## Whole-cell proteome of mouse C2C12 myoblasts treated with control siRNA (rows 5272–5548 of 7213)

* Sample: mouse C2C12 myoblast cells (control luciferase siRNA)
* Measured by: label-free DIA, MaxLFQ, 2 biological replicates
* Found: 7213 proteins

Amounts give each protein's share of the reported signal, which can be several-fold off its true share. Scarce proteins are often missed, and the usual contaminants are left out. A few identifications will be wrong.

| Rank | Gene | Protein id | Name | Share (ppm) |
| --- | --- | --- | --- | --- |
| 5272 | Rad1 | Q9QWZ1 | Cell cycle checkpoint protein RAD1 | 15 |
| 5273 | Wdr91 | Q7TMQ7 | WD repeat-containing protein 91 | 15 |
| 5274 | Cobl | Q5NBX1 | Protein cordon-bleu | 15 |
| 5275 | Bbx | Q8VBW5 | HMG box transcription factor BBX | 15 |
| 5276 | Atp13a3 | Q5XF89 | Polyamine-transporting ATPase 13A3 | 15 |
| 5277 | Dvl3 | Q61062 | Segment polarity protein dishevelled homolog DVL-3 | 15 |
| 5278 | Xylb | Q3TNA1 | Xylulose kinase | 15 |
| 5279 | Spg11 | Q3UHA3 | Spatacsin | 15 |
| 5280 | Gmeb1 | Q9JL60 | Glucocorticoid modulatory element-binding protein 1 | 15 |
| 5281 | Rpf1 | Q7TND5 | Ribosome production factor 1 | 15 |
| 5282 | Tmem263 | Q9DAM7 | Transmembrane protein 263 | 15 |
| 5283 | Cbx6 | Q9DBY5 | Chromobox protein homolog 6 | 15 |
| 5284 | Ezh2 | Q61188 | Histone-lysine N-methyltransferase EZH2 | 15 |
| 5285 | Mospd1 | Q8VEL0 | Motile sperm domain-containing protein 1 | 15 |
| 5286 | Dnajc15 | Q78YY6 | DnaJ homolog subfamily C member 15 | 15 |
| 5287 | Armc9 | Q9D2I5 | LisH domain-containing protein ARMC9 | 15 |
| 5288 | Cavin2 | Q63918 | Caveolae-associated protein 2 | 15 |
| 5289 | Usp32 | F8VPZ3 | Ubiquitin carboxyl-terminal hydrolase 32 | 15 |
| 5290 | Ctif | Q6PEE2 | CBP80/20-dependent translation initiation factor | 15 |
| 5291 | Pdzd11 | Q9CZG9 | PDZ domain-containing protein 11 | 15 |
| 5292 | Slc25a40 | Q8BGP6 | Mitochondrial glutathione transporter SLC25A40 | 15 |
| 5293 | Cdk16 | Q04735 | Cyclin-dependent kinase 16 | 15 |
| 5294 | Gpr108 | Q91WD0 | Protein GPR108 | 15 |
| 5295 | Apol9b | Q8C7I4 | Apolipoprotein L 9b | 15 |
| 5296 | Akap8l | Q9R0L7 | A-kinase anchor protein 8-like | 15 |
| 5297 | Pex13 | Q9D0K1 | Peroxisomal membrane protein PEX13 | 15 |
| 5298 | Tcf25 | Q8R3L2 | Ribosome quality control complex subunit TCF25 | 15 |
| 5299 | Echdc3 | Q9D7J9 | Enoyl-CoA hydratase domain-containing protein 3, mitochondrial | 15 |
| 5300 | Vsig10 | D3YX43 | V-set and immunoglobulin domain-containing protein 10 | 15 |
| 5301 | Klhl26 | Q8BGY4 | Kelch-like protein 26 | 15 |
| 5302 | Amz2 | Q400C8 | Archaemetzincin-2 | 15 |
| 5303 | Tmem30a | Q8VEK0 | Cell cycle control protein 50A | 15 |
| 5304 | Ptcd1 | Q8C2E4 | Pentatricopeptide repeat-containing protein 1, mitochondrial | 15 |
| 5305 | Smc6 | Q924W5 | Structural maintenance of chromosomes protein 6 | 15 |
| 5306 | Lipt1 | Q8VCM4 | Lipoyl amidotransferase LIPT1, mitochondrial | 15 |
| 5307 | Znf516 | Q7TSH3 | Zinc finger protein 516 | 15 |
| 5308 | Atr | Q9JKK8 | Serine/threonine-protein kinase ATR | 15 |
| 5309 | Tdrkh | Q80VL1 | Tudor and KH domain-containing protein | 15 |
| 5310 | Wdr3 | Q8BHB4 | WD repeat-containing protein 3 | 15 |
| 5311 | Mbd2 | Q9Z2E1 | Methyl-CpG-binding domain protein 2 | 15 |
| 5312 | Brd1 | G5E8P1 | Bromodomain-containing protein 1 | 15 |
| 5313 | Nol12 | Q8BG17 | Nucleolar protein 12 | 15 |
| 5314 | Tonsl | Q6NZL6 | Tonsoku-like protein | 15 |
| 5315 | Aen | Q9CZI9 | Apoptosis-enhancing nuclease | 15 |
| 5316 | Dhrs13 | Q5SS80 | Dehydrogenase/reductase SDR family member 13 | 15 |
| 5317 | Syvn1 | Q9DBY1 | E3 ubiquitin-protein ligase synoviolin | 15 |
| 5318 | Foxo1 | Q9R1E0 | Forkhead box protein O1 | 15 |
| 5319 | Phaf1 | Q922R1 | Phagosome assembly factor 1 | 15 |
| 5320 | Slc25a17 | O70579 | Peroxisomal membrane protein PMP34 | 15 |
| 5321 | Flcn | Q8QZS3 | Folliculin | 15 |
| 5322 | Osmr | O70458 | Oncostatin-M-specific receptor subunit beta | 15 |
| 5323 | Cog8 | Q9JJA2 | Conserved oligomeric Golgi complex subunit 8 | 15 |
| 5324 | Ttyh2 | Q3TH73 | Protein tweety homolog 2 | 15 |
| 5325 | Aplp2 | Q06335 | Amyloid beta precursor like protein 2 | 15 |
| 5326 | Pank4 | Q80YV4 | 4'-phosphopantetheine phosphatase | 15 |
| 5327 | Kctd17 | E0CYQ0 | Potassium channel tetramerisation domain-containing 17 | 15 |
| 5328 | Mnat1 | P51949 | CDK-activating kinase assembly factor MAT1 | 15 |
| 5329 | Kifc5b | E9PUA5 | Kinesin-like protein | 15 |
| 5330 | Zdhhc20 | Q5Y5T1 | Palmitoyltransferase ZDHHC20 | 15 |
| 5331 | Zfand6 | Q9DCH6 | AN1-type zinc finger protein 6 | 15 |
| 5332 | Ubr3 | Q5U430 | E3 ubiquitin-protein ligase UBR3 | 15 |
| 5333 | Xpc | P51612 | DNA repair protein complementing XP-C cells homolog | 15 |
| 5334 | Ddr2 | Q62371 | Discoidin domain-containing receptor 2 | 15 |
| 5335 | Cars2 | Q8BYM8 | Probable cysteine--tRNA ligase, mitochondrial | 15 |
| 5336 | Rarg | P18911 | Retinoic acid receptor gamma | 15 |
| 5337 | Gtpbp6 | Q3U6U5 | Putative GTP-binding protein 6 | 15 |
| 5338 | Sc5d | O88822 | Lathosterol oxidase | 15 |
| 5339 | Abca7 | Q91V24 | ATP-binding cassette sub-family A member 7 | 15 |
| 5340 | Ttc21b | Q0HA38 | Tetratricopeptide repeat protein 21B | 15 |
| 5341 | Chac2 | Q9CQG1 | Putative glutathione-specific gamma-glutamylcyclotransferase 2 | 15 |
| 5342 | Asrgl1 | Q8C0M9 | Isoaspartyl peptidase/L-asparaginase | 15 |
| 5343 | Dhtkd1 | A2ATU0 | 2-oxoadipate dehydrogenase complex component E1 | 15 |
| 5344 | Tgfb3 | P17125 | Transforming growth factor beta-3 proprotein | 15 |
| 5345 | Arhgef19 | Q8BWA8 | Rho guanine nucleotide exchange factor 19 | 15 |
| 5346 | Abraxas1 | Q8BPZ8 | BRCA1-A complex subunit Abraxas 1 | 15 |
| 5347 | Clic5 | Q8BXK9 | Chloride intracellular channel protein 5 | 15 |
| 5348 | Gemin2 | Q9CQQ4 | Gem-associated protein 2 | 15 |
| 5349 | Inpp5b | Q8K337 | Type II inositol 1,4,5-trisphosphate 5-phosphatase | 15 |
| 5350 | Dync2li1 | Q8K0T2 | Cytoplasmic dynein 2 light intermediate chain 1 | 15 |
| 5351 | Tatdn3 | Q3U1C6 | Putative deoxyribonuclease TATDN3 | 15 |
| 5352 | Kyat3 | Q71RI9 | Kynurenine--oxoglutarate transaminase 3 | 15 |
| 5353 | Q8C5K5 | Q8C5K5 | Uncharacterized protein CXorf38 homolog | 15 |
| 5354 | Yeats4 | Q9CR11 | YEATS domain-containing protein 4 | 15 |
| 5355 | Rab7b | Q8VEA8 | Ras-related protein Rab-7b | 15 |
| 5356 | Cdc20 | Q9JJ66 | Cell division cycle protein 20 homolog | 15 |
| 5357 | Btd | Q8CIF4 | Biotinidase | 15 |
| 5358 | Magee1 | Q6PCZ4 | Melanoma-associated antigen E1 | 15 |
| 5359 | Mast4 | Q811L6 | Microtubule-associated serine/threonine-protein kinase 4 | 15 |
| 5360 | Vcan | Q62059 | Versican core protein | 15 |
| 5361 | Fam171a1 | A2ATK9 | Family with sequence similarity 171, member A1 | 15 |
| 5362 | Gfod1 | Q3UHD2 | Glucose-fructose oxidoreductase domain-containing protein 1 | 15 |
| 5363 | Trdmt1 | O55055 | tRNA (cytosine(38)-C(5))-methyltransferase | 15 |
| 5364 | Slc9a6 | A1L3P4 | Sodium/hydrogen exchanger 6 | 15 |
| 5365 | Gpat3 | Q8C0N2 | Glycerol-3-phosphate acyltransferase 3 | 15 |
| 5366 | Rnf220 | Q6PDX6 | E3 ubiquitin-protein ligase Rnf220 | 15 |
| 5367 | Dlg3 | P70175 | Disks large homolog 3 | 15 |
| 5368 | Mastl | Q8C0P0 | Serine/threonine-protein kinase greatwall | 15 |
| 5369 | Ttn | A2ASS6 | Titin | 15 |
| 5370 | Polr3c | Q9D483 | DNA-directed RNA polymerase III subunit RPC3 | 15 |
| 5371 | Ankib1 | Q6ZPS6 | Ankyrin repeat and IBR domain-containing protein 1 | 15 |
| 5372 | Mphosph8 | Q3TYA6 | M-phase phosphoprotein 8 | 15 |
| 5373 | Kif23 | E9Q5G3 | Kinesin-like protein KIF23 | 15 |
| 5374 | Txnrd3 | Q99MD6 | Thioredoxin reductase 3 | 15 |
| 5375 | Khnyn | Q80U38 | Protein KHNYN | 15 |
| 5376 | Mgrn1 | Q9D074 | E3 ubiquitin-protein ligase MGRN1 | 15 |
| 5377 | Pea15 | Q62048 | Astrocytic phosphoprotein PEA-15 | 15 |
| 5378 | Rbm15b | Q6PHZ5 | Putative RNA-binding protein 15B | 14 |
| 5379 | Ptprg | Q05909 | Receptor-type tyrosine-protein phosphatase gamma | 14 |
| 5380 | Dennd5b | A2RSQ0 | DENN domain-containing protein 5B | 14 |
| 5381 | Fkbp7 | O54998 | Peptidyl-prolyl cis-trans isomerase FKBP7 | 14 |
| 5382 | Znf687 | Q9D2D7 | Zinc finger protein 687 | 14 |
| 5383 | Prkab2 | Q6PAM0 | 5'-AMP-activated protein kinase subunit beta-2 | 14 |
| 5384 | Ears2 | Q9CXJ1 | Nondiscriminating glutamyl-tRNA synthetase EARS2, mitochondrial | 14 |
| 5385 | Pithd1 | Q8BWR2 | PITH domain-containing protein 1 | 14 |
| 5386 | Eef1akmt2 | Q9D853 | EEF1A lysine methyltransferase 2 | 14 |
| 5387 | Steap1 | Q9CWR7 | STEAP1 protein | 14 |
| 5388 | Rad18 | Q9QXK2 | E3 ubiquitin-protein ligase RAD18 | 14 |
| 5389 | Myorg | Q69ZQ1 | Myogenesis-regulating glycosidase | 14 |
| 5390 | Ift88 | Q61371 | Intraflagellar transport protein 88 homolog | 14 |
| 5391 | Ilrun | Q3TT38 | Protein ILRUN | 14 |
| 5392 | Rgs3 | Q9DC04 | Regulator of G-protein signaling 3 | 14 |
| 5393 | Klf13 | Q9JJZ6 | Krueppel-like factor 13 | 14 |
| 5394 | Fuca2 | Q99KR8 | Plasma alpha-L-fucosidase | 14 |
| 5395 | Tbc1d25 | A1A5B6 | TBC1 domain family member 25 | 14 |
| 5396 | Tmem119 | Q8R138 | Transmembrane protein 119 | 14 |
| 5397 | Ndufaf5 | A2APY7 | Arginine-hydroxylase NDUFAF5, mitochondrial | 14 |
| 5398 | Mtmr3 | Q8K296 | Phosphatidylinositol-3,5-bisphosphate 3-phosphatase MTMR3 | 14 |
| 5399 | Nbea | Q9EPN1 | Neurobeachin | 14 |
| 5400 | Pcgf2 | P23798 | Polycomb group RING finger protein 2 | 14 |
| 5401 | Gkap1 | Q9JMB0 | G kinase-anchoring protein 1 | 14 |
| 5402 | Terf1 | P70371 | Telomeric repeat-binding factor 1 | 14 |
| 5403 | Actr8 | Q8R2S9 | Actin-related protein 8 | 14 |
| 5404 | Ect2 | Q07139 | Protein ECT2 | 14 |
| 5405 | Kat8 | Q9D1P2 | Histone acetyltransferase KAT8 | 14 |
| 5406 | Smg5 | Q6ZPY2 | Nonsense-mediated mRNA decay factor SMG5 | 14 |
| 5407 | Plekhm2 | Q80TQ5 | Pleckstrin homology domain-containing family M member 2 | 14 |
| 5408 | Atg4a | Q8C9S8 | Cysteine protease ATG4A | 14 |
| 5409 | BC004004 | A0A3Q4EI31 | cDNA sequence BC004004 | 14 |
| 5410 | Kcnj2 | P35561 | Inward rectifier potassium channel 2 | 14 |
| 5411 | Hps3 | Q91VB4 | BLOC-2 complex member HPS3 | 14 |
| 5412 | Rbsn | Q80Y56 | Rabenosyn-5 | 14 |
| 5413 | Snx11 | Q91WL6 | Sorting nexin-11 | 14 |
| 5414 | Cenpb | P27790 | Major centromere autoantigen B | 14 |
| 5415 | Q9D9H8 | Q9D9H8 | Mitochondrial protein C2orf69 homolog | 14 |
| 5416 | Orc1 | Q9Z1N2 | Origin recognition complex subunit 1 | 14 |
| 5417 | Map4k3 | Q99JP0 | Mitogen-activated protein kinase kinase kinase kinase 3 | 14 |
| 5418 | Lats2 | Q7TSJ6 | Serine/threonine-protein kinase LATS2 | 14 |
| 5419 | Ptprj | Q64455 | Receptor-type tyrosine-protein phosphatase eta | 14 |
| 5420 | Mars2 | Q499X9 | Methionine--tRNA ligase, mitochondrial | 14 |
| 5421 | Dcp1a | Q91YD3 | mRNA-decapping enzyme 1A | 14 |
| 5422 | Mettl15 | Q9DCL4 | 12S rRNA N(4)-cytidine methyltransferase METTL15 | 14 |
| 5423 | Trit1 | Q80UN9 | tRNA dimethylallyltransferase | 14 |
| 5424 | Meaf6 | Q2VPQ9 | Chromatin modification-related protein MEAF6 | 14 |
| 5425 | Castor2 | Q8CAB8 | Cytosolic arginine sensor for mTORC1 subunit 2 | 14 |
| 5426 | Q3U6N9 | Q3U6N9 | UPF0488 protein C8orf33 homolog | 14 |
| 5427 | Bace1 | P56818 | Beta-secretase 1 | 14 |
| 5428 | Bmpr2 | O35607 | Bone morphogenetic protein receptor type-2 | 14 |
| 5429 | B3galt6 | Q91Z92 | Beta-1,3-galactosyltransferase 6 | 14 |
| 5430 | Shq1 | Q7TMX5 | Protein SHQ1 homolog | 14 |
| 5431 | Fpgs | P48760 | Folylpolyglutamate synthase, mitochondrial | 14 |
| 5432 | Adck5 | Q80V03 | Uncharacterized aarF domain-containing protein kinase 5 | 14 |
| 5433 | Ift172 | Q6VH22 | Intraflagellar transport protein 172 homolog | 14 |
| 5434 | Garre1 | Q8C5X1 | Granule-associated Rac and RHOG effector 1 | 14 |
| 5435 | Bend3 | Q6PAL0 | BEN domain-containing protein 3 | 14 |
| 5436 | Phc3 | Q8CHP6 | Polyhomeotic-like protein 3 | 14 |
| 5437 | Pdcd2l | Q8C5N5 | Programmed cell death protein 2-like | 14 |
| 5438 | Scaf1 | Q5U4C3 | Splicing factor, arginine/serine-rich 19 | 14 |
| 5439 | Gtpbp8 | Q9CY28 | GTP-binding protein 8 | 14 |
| 5440 | Fam111a | Q9D2L9 | Serine protease FAM111A | 14 |
| 5441 | Nherf2 | Q9JHL1 | Na(+)/H(+) exchange regulatory cofactor NHE-RF2 | 14 |
| 5442 | Akap11 | E9Q777 | A kinase (PRKA) anchor protein 11 | 14 |
| 5443 | Phrf1 | A6H619 | PHD and RING finger domain-containing protein 1 | 14 |
| 5444 | Nup42 | Q8CIC2 | Nucleoporin NUP42 | 14 |
| 5445 | Malt1 | Q2TBA3 | Mucosa-associated lymphoid tissue lymphoma translocation protein 1 homolog | 14 |
| 5446 | Aurka | P97477 | Aurora kinase A | 14 |
| 5447 | Phka2 | Q8BWJ3 | Phosphorylase b kinase regulatory subunit alpha, liver isoform | 14 |
| 5448 | Maco1 | Q7TQE6 | Macoilin | 14 |
| 5449 | Card6 | E9PWH2 | Caspase recruitment domain family, member 6 | 14 |
| 5450 | Paat | Q9D2Q3 | ATPase PAAT | 14 |
| 5451 | Taf6 | Q62311 | Transcription initiation factor TFIID subunit 6 | 14 |
| 5452 | C9orf72 | Q6DFW0 | Guanine nucleotide exchange factor C9orf72 homolog | 14 |
| 5453 | Nfatc2ip | O09130 | NFATC2-interacting protein | 14 |
| 5454 | Fadd | Q61160 | FAS-associated death domain protein | 14 |
| 5455 | Adck2 | Q6NSR3 | Uncharacterized aarF domain-containing protein kinase 2 | 14 |
| 5456 | Tanc2 | A2A690 | Protein TANC2 | 14 |
| 5457 | Tab2 | Q99K90 | TGF-beta-activated kinase 1 and MAP3K7-binding protein 2 | 14 |
| 5458 | Ercc2 | O08811 | General transcription and DNA repair factor IIH helicase subunit XPD | 14 |
| 5459 | Ncoa7 | Q6DFV7 | Nuclear receptor coactivator 7 | 14 |
| 5460 | Smug1 | Q6P5C5 | Single-strand selective monofunctional uracil DNA glycosylase | 14 |
| 5461 | Ep300 | B2RWS6 | Histone acetyltransferase p300 | 14 |
| 5462 | Aox1 | O54754 | Aldehyde oxidase 1 | 14 |
| 5463 | Ric8b | Q80XE1 | Chaperone Ric-8B | 14 |
| 5464 | Cnnm3 | Q32NY4 | Metal transporter CNNM3 | 14 |
| 5465 | Oplah | Q8K010 | 5-oxoprolinase | 14 |
| 5466 | Mpp2 | Q9WV34 | MAGUK p55 subfamily member 2 | 14 |
| 5467 | Ttc13 | A0A1L1SSC7 | Tetratricopeptide repeat domain 13 | 14 |
| 5468 | Chst2 | Q80WV3 | Carbohydrate sulfotransferase 2 | 14 |
| 5469 | Igsf8 | Q8R366 | Immunoglobulin superfamily member 8 | 14 |
| 5470 | Scmh1 | Q8K214 | Polycomb protein SCMH1 | 14 |
| 5471 | Znf740 | Q6NZQ6 | Zinc finger protein 740 | 14 |
| 5472 | Mideas | E9Q2I4 | Mitotic deacetylase-associated SANT domain protein | 14 |
| 5473 | Rnaseh2c | Q9CQ18 | Ribonuclease H2 subunit C | 14 |
| 5474 | Dnmbp | Q6TXD4 | Dynamin-binding protein | 14 |
| 5475 | Ambra1 | A2AH22 | Activating molecule in BECN1-regulated autophagy protein 1 | 14 |
| 5476 | Ifi35 | Q9D8C4 | Interferon-induced 35 kDa protein homolog | 14 |
| 5477 | Pnpla7 | A2AJ88 | Patatin-like phospholipase domain-containing protein 7 | 14 |
| 5478 | Stk4 | Q9JI11 | Serine/threonine-protein kinase 4 | 14 |
| 5479 | Vps72 | Q62481 | Vacuolar protein sorting-associated protein 72 homolog | 14 |
| 5480 | Ap4e1 | Q80V94 | AP-4 complex subunit epsilon-1 | 14 |
| 5481 | Ift46 | Q9DB07 | Intraflagellar transport protein 46 homolog | 14 |
| 5482 | Fam234b | Q8BYI8 | Protein FAM234B | 14 |
| 5483 | Slc7a2 | P18581 | Cationic amino acid transporter 2 | 14 |
| 5484 | Trim26 | Q99PN3 | Tripartite motif-containing protein 26 | 14 |
| 5485 | Unc119 | Q9Z2R6 | Protein unc-119 homolog A | 14 |
| 5486 | Tex2 | Q6ZPJ0 | Testis-expressed protein 2 | 14 |
| 5487 | Dtx2 | Q8R3P2 | Probable E3 ubiquitin-protein ligase DTX2 | 14 |
| 5488 | Haus8 | Q99L00 | HAUS augmin-like complex subunit 8 | 14 |
| 5489 | Zc3hav1 | D3Z5I1 | Zinc finger CCCH-type antiviral protein 1 | 14 |
| 5490 | Lyst | P97412 | Lysosomal-trafficking regulator | 14 |
| 5491 | Chn2 | Q80XD1 | Beta-chimaerin | 14 |
| 5492 | Mtif3 | Q9CZD5 | Translation initiation factor IF-3, mitochondrial | 14 |
| 5493 | Cnot6 | Q8K3P5 | CCR4-NOT transcription complex subunit 6 | 14 |
| 5494 | Jcad | Q5DTX6 | Junctional cadherin 5-associated protein | 14 |
| 5495 | Cuedc1 | Q8R3V6 | CUE domain-containing protein 1 | 14 |
| 5496 | Znf330 | Q922H9 | Zinc finger protein 330 | 14 |
| 5497 | Mrpl34 | Q99N91 | Large ribosomal subunit protein bL34m | 14 |
| 5498 | Dnttip1 | Q99LB0 | Deoxynucleotidyltransferase terminal-interacting protein 1 | 14 |
| 5499 | Cox7a2 | P48771 | Cytochrome c oxidase subunit 7A2, mitochondrial | 14 |
| 5500 | Pbx2 | O35984 | Pre-B-cell leukemia transcription factor 2 | 14 |
| 5501 | Bclaf3 | A2AG58 | BCLAF1 and THRAP3 family member 3 | 14 |
| 5502 | Hint2 | Q9D0S9 | Adenosine 5'-monophosphoramidase HINT2 | 14 |
| 5503 | Ccpg1 | Q640L3 | Cell cycle progression protein 1 | 14 |
| 5504 | Atg2a | Q6P4T0 | Autophagy-related protein 2 homolog A | 14 |
| 5505 | Nme4 | Q9WV84 | Nucleoside diphosphate kinase, mitochondrial | 14 |
| 5506 | Sphk1 | Q8CI15 | Sphingosine kinase 1 | 14 |
| 5507 | Spsb2 | O88838 | SPRY domain-containing SOCS box protein 2 | 14 |
| 5508 | Man2a2 | Q8BRK9 | Alpha-mannosidase 2x | 14 |
| 5509 | Znhit2 | Q9QY66 | Zinc finger HIT domain-containing protein 2 | 14 |
| 5510 | Dvl1 | P51141 | Segment polarity protein dishevelled homolog DVL-1 | 14 |
| 5511 | Hmg20a | Q9DC33 | High mobility group protein 20A | 14 |
| 5512 | Daglb | Q91WC9 | Diacylglycerol lipase-beta | 14 |
| 5513 | Cwc25 | Q9DBF7 | Pre-mRNA-splicing factor CWC25 homolog | 14 |
| 5514 | Ak4 | Q9WUR9 | Adenylate kinase 4, mitochondrial | 14 |
| 5515 | Fkrp | Q8CG64 | Ribitol 5-phosphate transferase FKRP | 14 |
| 5516 | Pex6 | Q99LC9 | Peroxisomal ATPase PEX6 | 14 |
| 5517 | Mmtag2 | Q99LX5 | Multiple myeloma tumor-associated protein 2 homolog | 14 |
| 5518 | Pex16 | Q91XC9 | Peroxisomal membrane protein PEX16 | 14 |
| 5519 | Atf7 | Q8R0S1 | Cyclic AMP-dependent transcription factor ATF-7 | 14 |
| 5520 | Il1rap | Q61730 | Interleukin-1 receptor accessory protein | 14 |
| 5521 | Sec11c | Q9D8V7 | Signal peptidase complex catalytic subunit SEC11C | 14 |
| 5522 | Srgap3 | Q812A2 | SLIT-ROBO Rho GTPase-activating protein 3 | 14 |
| 5523 | Tomm22 | Q9CPQ3 | Mitochondrial import receptor subunit TOM22 homolog | 14 |
| 5524 | Ift52 | Q62559 | Intraflagellar transport protein 52 homolog | 14 |
| 5525 | Plau | P06869 | Urokinase-type plasminogen activator | 14 |
| 5526 | Epn1 | Q80VP1 | Epsin-1 | 14 |
| 5527 | Syap1 | Q9D5V6 | Synapse-associated protein 1 | 14 |
| 5528 | Arid5b | Q8BM75 | AT-rich interactive domain-containing protein 5B | 14 |
| 5529 | Coq7 | P97478 | NADPH-dependent 3-demethoxyubiquinone 3-hydroxylase, mitochondrial | 14 |
| 5530 | Relb | Q04863 | Transcription factor RelB | 14 |
| 5531 | Bmal1 | Q9WTL8 | Basic helix-loop-helix ARNT-like protein 1 | 14 |
| 5532 | Fam76b | Q80XP8 | Protein FAM76B | 14 |
| 5533 | Cenpe | Q6RT24 | Centromere-associated protein E | 14 |
| 5534 | Rnf135 | Q9CWS1 | E3 ubiquitin-protein ligase RNF135 | 14 |
| 5535 | As3mt | Q91WU5 | Arsenite methyltransferase | 14 |
| 5536 | Q8K039 | Q8K039 | Uncharacterized protein KIAA1143 homolog | 14 |
| 5537 | Masp1 | P98064 | Mannan-binding lectin serine protease 1 | 14 |
| 5538 | Oard1 | Q8R5F3 | ADP-ribose glycohydrolase OARD1 | 14 |
| 5539 | Trpv2 | Q9WTR1 | Transient receptor potential cation channel subfamily V member 2 | 14 |
| 5540 | Rint1 | Q8BZ36 | RAD50-interacting protein 1 | 14 |
| 5541 | Cop1 | Q9R1A8 | E3 ubiquitin-protein ligase COP1 | 14 |
| 5542 | Lrrc14 | Q8VC16 | Leucine-rich repeat-containing protein 14 | 14 |
| 5543 | Trim41 | Q5NCC3 | E3 ubiquitin-protein ligase TRIM41 | 14 |
| 5544 | Ank3 | G5E8K5 | Ankyrin-3 | 14 |
| 5545 | Twsg1 | Q9EP52 | Twisted gastrulation protein homolog 1 | 14 |
| 5546 | Ltbp3 | Q61810 | Latent-transforming growth factor beta-binding protein 3 | 13 |
| 5547 | Rft1 | Q8C3B8 | Man(5)GlcNAc(2)-PP-dolichol translocation protein RFT1 | 13 |
| 5548 | Lzts2 | Q91YU6 | Leucine zipper putative tumor suppressor 2 | 13 |